== Homo sapiens SEMA5A (Semaphorin-5A) ==

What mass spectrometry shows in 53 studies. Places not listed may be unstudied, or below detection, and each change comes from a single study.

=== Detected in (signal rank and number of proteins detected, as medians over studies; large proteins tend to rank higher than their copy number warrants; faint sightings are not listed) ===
  hCMEC/D3 cells — #490 of 3200 (1 study)
  urine — #850 of 2000 (5 studies, 390 to 1400)
  valve interstitial cells — #1900 of 7600 (1 study)
  foreskin fibroblasts — #1900 of 7200 (1 study)
  COR-L24 cells — #2200 of 8500 (1 study)
  iPSC-derived astrocytes — #2000 of 6900 (2 studies, 1200 to 2800)
  IMR-90 cells — #2300 of 7500 (1 study)
  dentate gyrus — #2100 of 4900 (1 study)
  fibroblasts — #2900 of 7300 (1 study)
  fibroblasts (Homo sapiens with Murine respirovirus) — #3000 of 7300 (1 study)
  iPSC-derived astrocytes (Homo sapiens with JC polyomavirus) — #3400 of 7600 (1 study)
  1BR3-hTERT cells — #3600 of 7400 (1 study)
  KGN cells — #2700 of 4100 (1 study)
  JJN-3 cells — #4400 of 8400 (1 study)
  hepatic stellate cells — #3800 of 6400 (1 study)
  proximal tubular epithelial cells — #3900 of 6400 (1 study)
  embryoid bodies — #4300 of 7200 (1 study)
  NB1 cells — #5000 of 8300 (2 studies, 4000 to 6000)
  dermal fibroblasts — #4800 of 7200 (2 studies, 3700 to 5800)
  induced pluripotent stem cells — #5000 of 7200 (1 study)
  melanoma cells — #5100 of 7400 (1 study)
  BT-20 cells — #5300 of 8100 (1 study)
  kidney tubular epithelial cells — #5800 of 9200 (1 study)

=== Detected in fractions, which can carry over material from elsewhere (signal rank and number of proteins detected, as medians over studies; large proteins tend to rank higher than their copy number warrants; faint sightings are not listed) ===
  HaCaT cells, cell surface — #170 of 1100 (1 study)
  HFFF-TERT fibroblasts, cell surface — #320 of 1900 (2 studies)
  SW1573 cells, culture medium — #280 of 970 (1 study)
  bone marrow mesenchymal stromal cells, culture medium — #530 of 1900 (1 study)
  stem cells from human exfoliated deciduous teeth, culture medium — #550 of 2100 (1 study)
  urine, extracellular vesicles — #700 of 2800 (2 studies, 690 to 710)
  mesenchymal stromal cells, extracellular vesicles — #650 of 2200 (1 study)

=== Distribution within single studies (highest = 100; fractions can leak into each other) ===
  thyroid cancer cells 100, skin cancer cell lines 76, stomach cancer cell lines 60, ovary cancer cell lines 51, down to soft tissue cancer cell lines 15
  foreskin fibroblasts 100, embryoid bodies 26, induced pluripotent stem cells 19
  COR-L24 cells 100, TT cells 5
  colorectal cancer cell lines culture medium 100, cancer-associated fibroblasts culture medium 80, pancreatic cancer cell lines culture medium 30, lung cancer cell lines culture medium 30

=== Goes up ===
  CHIR99021 vs untreated [concentrated conditioned medium of human bone marrow-derived multipotent stromal cells cultured in serum-free medium]: 1.8-fold (n=4)
  microsatellite stable colorectal cancer vs healthy colon [newly synthesized secreted proteins in culture medium of patient-derived colon organoids]: 20-fold (n=3)
  embryoid bodies vs iPSCs [embryoid bodies differentiated from human hi12 iPSCs vs human hi12 induced pluripotent stem cells]: 1.3-fold (n=3)
  embryoid body differentiation vs undifferentiated stem cells [embryoid bodies differentiated from human H9 embryonic stem cells vs human H9 embryonic stem cells]: 1.3-fold (n=3)
  embryoid body differentiation vs undifferentiated stem cells [embryoid bodies differentiated from human HS980 embryonic stem cells vs human HS980 embryonic stem cells]: 1.8-fold (n=3)
  MG132 (from 2 h after infection) vs no MG132, in vaccinia virus infection at 12 h [human HFFF-TERT fibroblasts]: 2.2-fold (n=3)
  LYN knockout vs wild type [secreted proteins in serum-free conditioned medium of human HS-5 bone marrow stromal cells]: quantified only in LYN KO (n=3)
  day 7 of neuronal induction vs undifferentiated iPSCs [human iPSC-derived cells carrying doxycycline-inducible NGN2, cultured feeder-free]: quantified only in Day 7 neurons (n=3)
  day 14 of neuronal induction vs undifferentiated iPSCs [human iPSC-derived cells carrying doxycycline-inducible NGN2, cultured feeder-free]: quantified only in Day 14 neurons (n=3)
  day 4 of differentiation vs day 0 iPSCs [human Ff-I01 iPSCs differentiated into hepatocyte-like cells in 2D culture]: 2.7-fold (n=2)
  day 7 of differentiation vs day 0 iPSCs [human Ff-I01 iPSCs differentiated into hepatocyte-like cells in 2D culture]: 2.8-fold (n=3)
  day 9 of differentiation vs day 0 iPSCs [human Ff-I01 iPSCs differentiated into hepatocyte-like cells in 2D culture]: 2.2-fold (n=3)
  day 13 of differentiation vs day 0 iPSCs [human Ff-I01 iPSCs differentiated into hepatocyte-like cells in 2D culture]: 1.6-fold (n=3)
  A-83-01 vs no inhibitor, both with TGFb [human LX2 hepatic stellate cells]: 1.6-fold (n=3)
  ALKAL2 with lorlatinib vs ALKAL2 alone, 24 h [human NB1 neuroblastoma cells]: 1.5-fold (n=2)
  compound T (48 h) vs DMSO [human PC3 cells]: 1.7-fold (n=3)
  IL-1β priming vs unprimed [conditioned medium of placenta-derived mesenchymal stromal cells from human donors]: 1.7-fold (n=3)
  hypoxia vs normoxia, both at pH 6.4 [human SW1222 colorectal cancer cells]: 1.6-fold (n=3)
  acidic pH 6.4 vs pH 7.4, both in hypoxia [human SW1222 colorectal cancer cells]: 2.1-fold (n=3)

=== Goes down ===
  SARS-CoV-2 infection (24 h) vs mock [human Calu-3 cells]: 1.4-fold (n=3)
  3D bioreactor vs 2D plate culture, supermeres [conditioned medium of human DiFi colorectal cancer cells]: 6.4-fold (n=3)
  HCMV infection (72 h) vs mock, in wild-type cells [human HFF-1 foreskin fibroblasts]: 1.6-fold (n=4)
  vaccinia virus 12 h vs 18 h mock [human HFFF-TERT fibroblasts]: 2.2-fold (n=3)
  C6L-deleted vs wild-type vaccinia virus infection (12 h) [human HFFF-TERT fibroblasts]: 1.4-fold (n=3)
  vaccinia virus infection (18 h) vs mock [human HFFF-TERT fibroblasts, cell-surface glycoprotein enrichment]: 1.9-fold (n=2)
  replicative senescence vs proliferative cells [human IMR90 lung fibroblasts]: 1.8-fold (n=4)
  replicative senescence vs proliferative, both treated with 8 uM Bortezomib for 4 h [human IMR90 lung fibroblasts]: 2-fold (n=4)
  8 uM Bortezomib (4 h) vs untreated, senescent cells [human IMR90 lung fibroblasts]: 1.7-fold (n=4)
  iPSC 201B7 vs parental dermal fibroblasts [human induced pluripotent stem cells 201B7 vs human dermal fibroblasts HDF1388 in culture]: 3.7-fold (n=3)
  50 µM forskolin (24 h) vs ethanol solvent control [human KGN granulosa tumor cells]: 2.7-fold (n=3)
  differentiation for 10 days vs undifferentiated, wild type [human SH-SY5Y neuroblastoma cells]: 5.4-fold (n=3)
  recipients 4 weeks after transplantation vs donors before transplantation [urine of people in living kidney transplantation]: 2.2-fold (n=23)

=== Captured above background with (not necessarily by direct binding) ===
  TLR7 probe vs IgG control [streptavidin pull-downs of cell-surface proximity-labelled human MEL562 melanoma cells]: 5.7-fold (n=3)
  IFNAR1-TurboID vs Lyn11-GFP-TurboID, both with IFN-α2 for 60 min [streptavidin pull-downs of biotinylated proteins from human MRC-5/hTERT lung fibroblasts expressing TurboID fusions]: 3-fold (n=3)
  endocytosed biotinylated capture vs control capture, hypoxia [streptavidin pull-downs from patient-derived glioblastoma culture U3017MG]: quantified only in Endocytosed hypoxia (n=3)

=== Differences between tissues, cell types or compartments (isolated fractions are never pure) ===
  exomeres vs extracellular vesicle pellet, 2D culture [conditioned medium of human DiFi colorectal cancer cells]: quantified only in Exomere 2D (n=3)
  supermeres vs extracellular vesicle pellet, 2D culture [conditioned medium of human DiFi colorectal cancer cells]: quantified only in Supermere 2D (n=3)
  exomeres vs extracellular vesicle pellet, 3D culture [conditioned medium of human DiFi colorectal cancer cells]: quantified only in Exomere 3D (n=3)
  fibroblasts vs iPSCs [Homo sapiens]: 5.2-fold higher (n=3)

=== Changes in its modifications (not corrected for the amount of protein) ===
  S1010 phosphorylation (Q13591): 10% serum (10 min) vs untreated [human cardiac myocytes (HCM) in culture]: 3.9-fold higher (n=4)
  S1010 phosphorylation (Q13591): 10% serum (10 min) vs untreated [human DLD-1 cells]: 11-fold higher (n=4)
  S1010 phosphorylation (Q13591): 10% serum (10 min) vs untreated [human HaCaT cells]: 5-fold higher (n=4)